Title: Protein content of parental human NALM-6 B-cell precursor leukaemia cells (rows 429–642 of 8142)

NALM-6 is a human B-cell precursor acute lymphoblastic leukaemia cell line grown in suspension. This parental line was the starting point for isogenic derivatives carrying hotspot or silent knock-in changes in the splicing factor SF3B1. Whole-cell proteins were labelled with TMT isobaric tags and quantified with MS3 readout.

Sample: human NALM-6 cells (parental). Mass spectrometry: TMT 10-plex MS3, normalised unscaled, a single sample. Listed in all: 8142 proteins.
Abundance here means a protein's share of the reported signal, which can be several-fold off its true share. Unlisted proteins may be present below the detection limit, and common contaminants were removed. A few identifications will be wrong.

rank,gene,accession,share (%)
429,SYMPK,Q92797,0.044
430,RPS8,P62241,0.044
431,HLTF,Q14527,0.043
432,PSMD12,O00232,0.043
433,GEMIN5,Q8TEQ6,0.043
434,U2SURP,O15042,0.043
435,NCKAP1L,P55160,0.043
436,PLCG2,P16885,0.043
437,ARCN1,P48444,0.043
438,RANGAP1,P46060,0.043
439,USP9X,Q93008,0.043
440,NAP1L1,P55209,0.043
441,PNP,P00491,0.043
442,APEX1,P27695,0.043
443,SAE1,Q9UBE0,0.043
444,SRSF6,Q13247,0.042
445,CHD7,Q9P2D1,0.042
446,BPTF,Q12830,0.042
447,GOLGA3,Q08378,0.042
448,GLG1,Q92896,0.042
449,TOMM70,O94826,0.042
450,USO1,O60763,0.042
451,OXCT1,P55809,0.042
452,MYLK,Q15746,0.042
453,SRP68,Q9UHB9,0.042
454,VRK1,Q99986,0.042
455,PBRM1,Q86U86,0.042
456,EIF3E,P60228,0.042
457,MARS,GENCDS_ENST00000262027.9,0.042
458,RPS5,P46782,0.042
459,ACAA2,P42765,0.042
460,RBM26,Q5T8P6,0.042
461,AK2,P54819,0.042
462,PSMD11,O00231,0.042
463,ZC3H11A,O75152,0.042
464,SRP72,O76094,0.042
465,DDX18,Q9NVP1,0.042
466,UGP2,Q16851,0.042
467,PFAS,O15067,0.042
468,EIF3L,Q9Y262,0.041
469,DBN1,Q16643,0.041
470,PSMC2,P35998,0.041
471,PGM1,P36871,0.041
472,PREP,P48147,0.041
473,ASCC3,Q8N3C0,0.041
474,KIF15,Q9NS87,0.041
475,LARP1,Q6PKG0,0.041
476,GSPT1,P15170,0.041
477,HNRNPA0,Q13151,0.041
478,GFPT1,Q06210,0.041
479,ECPAS,Q5VYK3,0.041
480,VPS35,Q96QK1,0.041
481,CARS,GENCDS_ENST00000380525.8,0.041
482,RPL10,P27635,0.041
483,LBR,Q14739,0.041
484,BOD1L1,Q8NFC6,0.041
485,PRMT1,Q99873,0.041
486,RTF1,Q92541,0.041
487,DEK,P35659,0.04
488,ALDOC,P09972,0.04
489,RPL9,P32969,0.04
490,SDHA,P31040,0.04
491,TCEA1,P23193,0.04
492,QARS,GENCDS_ENST00000306125.11,0.04
493,AP2A1,O95782,0.04
494,LYAR,Q9NX58,0.04
495,GENCDS_ENST00000423034.6,GENCDS_ENST00000423034.6,0.04
496,GTF3C1,Q12789,0.04
497,DNM2,P50570,0.04
498,EIF4B,P23588,0.04
499,RPL6,Q02878,0.04
500,PTPN11,Q06124,0.04
501,IPO7,O95373,0.04
502,HDAC1,Q13547,0.04
503,HADHB,P55084,0.04
504,POLD1,P28340,0.04
505,SNRNP70,P08621,0.04
506,MYL12A,P19105,0.04
507,HMGN2,P05204,0.04
508,BAZ1A,Q9NRL2,0.04
509,SIN3A,Q96ST3,0.04
510,FBL,P22087,0.04
511,IQGAP2,Q13576,0.039
512,RPAP3,Q9H6T3,0.039
513,ACTL6A,O96019,0.039
514,SNW1,Q13573,0.039
515,AKR1B1,P15121,0.039
516,KDM3B,Q7LBC6,0.039
517,NCAPG,Q9BPX3,0.039
518,ACTR3,P61158,0.039
519,SARS,GENCDS_ENST00000234677.6,0.039
520,UTP20,O75691,0.039
521,YBX1,P67809,0.039
522,ECHS1,P30084,0.039
523,LUC7L3,O95232,0.039
524,RPS10,P46783,0.039
525,HELLS,Q9NRZ9,0.039
526,SF3A3,Q12874,0.039
527,SRSF3,P84103,0.039
528,PSMD3,O43242,0.039
529,UNC45A,Q9H3U1,0.039
530,PIK3R1,P27986,0.039
531,RBM28,Q9NW13,0.039
532,RTCB,Q9Y3I0,0.039
533,MIA3,Q5JRA6,0.039
534,DDX24,Q9GZR7,0.039
535,HP1BP3,Q5SSJ5,0.039
536,CAPZA1,P52907,0.038
537,NAMPT,P43490,0.038
538,ACADVL,P49748,0.038
539,AFG3L2,Q9Y4W6,0.038
540,LETM1,O95202,0.038
541,UBE3A,Q05086,0.038
542,NUP98,P52948,0.038
543,KNTC1,P50748,0.038
544,H2BFS,GENCDS_ENST00000599962.1,0.038
545,CCDC88A,Q3V6T2,0.038
546,POLR1A,O95602,0.038
547,SRP54,P61011,0.038
548,ATAD3A,Q9NVI7,0.038
549,IK,Q13123,0.038
550,RPS19,P39019,0.038
551,SEC31A,O94979,0.038
552,OLA1,Q9NTK5,0.038
553,DPYSL2,Q16555,0.038
554,CS,O75390,0.038
555,EIF2S2,P20042,0.038
556,PPP1CC,P36873,0.038
557,HK1,P19367,0.038
558,EIF5,P55010,0.038
559,BLMH,Q13867,0.038
560,CLUH,O75153,0.038
561,GALNT2,Q10471,0.038
562,DNAJC13,O75165,0.037
563,GAPVD1,Q14C86,0.037
564,CUL1,Q13616,0.037
565,CLASP2,O75122,0.037
566,GRK2,P25098,0.037
567,ECH1,Q13011,0.037
568,BTF3,P20290,0.037
569,HNRNPDL,O14979,0.037
570,IARS2,Q9NSE4,0.037
571,AP3B1,O00203,0.037
572,IDE,P14735,0.037
573,NCBP1,Q09161,0.037
574,SUPT5H,O00267,0.037
575,HNRNPUL1,Q9BUJ2,0.037
576,RNF40,O75150,0.037
577,PSMA5,P28066,0.037
578,PPP6R3,Q5H9R7,0.037
579,DHX30,Q7L2E3,0.037
580,RPL21,P46778,0.037
581,RNH1,P13489,0.037
582,NAP1L4,Q99733,0.037
583,PPP1R12A,O14974,0.037
584,ARHGEF2,Q92974,0.037
585,AIFM1,O95831,0.037
586,PRPF19,Q9UMS4,0.036
587,EIF3D,O15371,0.036
588,EXOSC10,Q01780,0.036
589,RPS9,P46781,0.036
590,ARID1A,O14497,0.036
591,DKC1,O60832,0.036
592,LUC7L2,Q9Y383,0.036
593,CUL3,Q13618,0.036
594,GLOD4,Q9HC38,0.036
595,PFKL,P17858,0.036
596,WDR3,Q9UNX4,0.036
597,ACAT1,P24752,0.036
598,DDX42,Q86XP3,0.036
599,RPL13,P26373,0.036
600,GENCDS_ENST00000505788.5,GENCDS_ENST00000505788.5,0.036
601,G3BP1,Q13283,0.036
602,RPS6KA1,Q15418,0.036
603,ZNF638,Q14966,0.036
604,HNRNPH3,P31942,0.036
605,PYGB,P11216,0.036
606,CAST,P20810,0.036
607,USP5,P45974,0.036
608,CKAP4,Q07065,0.036
609,EHD1,Q9H4M9,0.036
610,SYK,P43405,0.036
611,PPM1G,O15355,0.036
612,EIF3I,Q13347,0.036
613,SLC3A2,P08195,0.036
614,FXR1,P51114,0.036
615,NUP50,Q9UKX7,0.035
616,RPL11,P62913,0.035
617,NCAPH,Q15003,0.035
618,CD2AP,Q9Y5K6,0.035
619,STRBP,Q96SI9,0.035
620,CDC37,Q16543,0.035
621,TCERG1,O14776,0.035
622,RNPEP,Q9H4A4,0.035
623,PRPF4B,GENCDS_ENST00000337659.10,0.035
624,DNAJB1,P25685,0.035
625,XPO7,Q9UIA9,0.035
626,RPL24,P83731,0.035
627,RSF1,Q96T23,0.035
628,ABCF1,Q8NE71,0.035
629,CUX1,GENCDS_ENST00000360264.7,0.035
630,RPLP2,P05387,0.035
631,ADNP,Q9H2P0,0.035
632,ZC3HAV1,Q7Z2W4,0.035
633,CAPRIN1,Q14444,0.035
634,U2AF2,P26368,0.035
635,SCAF11,Q99590,0.035
636,UFL1,O94874,0.035
637,WARS,GENCDS_ENST00000355338.6,0.035
638,TMOD3,Q9NYL9,0.035
639,BRD4,O60885,0.035
640,UBAP2L,Q14157,0.034
641,PRDX3,P30048,0.034
642,VBP1,P61758,0.034